**immt-1 MICOS complex subunit MIC60-1, Caenorhabditis elegans [Q22505]**

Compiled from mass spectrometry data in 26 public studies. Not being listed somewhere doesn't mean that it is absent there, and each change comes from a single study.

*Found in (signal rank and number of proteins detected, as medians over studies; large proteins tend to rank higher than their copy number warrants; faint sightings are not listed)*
- young adult [rank 220 of 4900 (3 studies, 160 to 360)]
- intestine [rank 260 of 2100 (1 study)]
- L4 larva [rank 450 of 3800 (2 studies, 350 to 550)]
- whole organism [rank 490 of 3800 (7 studies, 290 to 900)]
- larva [rank 460 of 3300 (1 study)]
- dauer larva [rank 470 of 3100 (1 study)]
- whole animal [rank 750 of 4700 (4 studies, 390 to 1300)]
- whole body [rank 870 of 5100 (7 studies, 480 to 1600)]
- gravid adult [rank 770 of 3400 (1 study)]
- adult worm [rank 740 of 2100 (1 study)]

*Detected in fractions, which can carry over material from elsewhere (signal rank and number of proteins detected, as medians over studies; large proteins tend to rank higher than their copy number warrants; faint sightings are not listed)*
- whole animal, polysomes [rank 120 of 2900 (1 study)]
- L4 larva, mitochondria [rank 590 of 5900 (1 study)]
- whole animal, insoluble fraction [rank 1000 of 3900 (1 study)]

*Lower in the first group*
- single whole adult Caenorhabditis elegans worms; adult day 10 vs adult day 5: 1.5× (n=10)
- insoluble protein aggregates from Caenorhabditis elegans; day 6 vs day 0, wild type: 7.3× (n=3)
- whole adult C. elegans worms; day 15 vs day 1 of adulthood, wild type: 1.6× (n=4)

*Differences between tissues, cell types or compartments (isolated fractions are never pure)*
- Caenorhabditis elegans; gonad vs intestine, single-worm tissue: 120× lower (n=6)
- Caenorhabditis elegans; gonad vs intestine, tissue pooled from five worms: 37× lower (n=4)
- Caenorhabditis elegans; gonad vs intestine: 210× lower (n=3)